# PSMC2, Proteasome 26S subunit, ATPase 2, Chlorocebus sabaeus

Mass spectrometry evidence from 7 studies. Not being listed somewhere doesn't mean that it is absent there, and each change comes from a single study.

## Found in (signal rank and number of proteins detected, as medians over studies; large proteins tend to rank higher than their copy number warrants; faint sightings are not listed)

Vero E6 cells (Chlorocebus sabaeus with Severe acute respiratory syndrome coronavirus 2); rank 370 of 2900 (6 studies, 280 to 780)
COS-7 cells; rank 610 of 7900 (1 study)
Vero E6 cells; rank 640 of 5100 (2 studies, 500 to 770)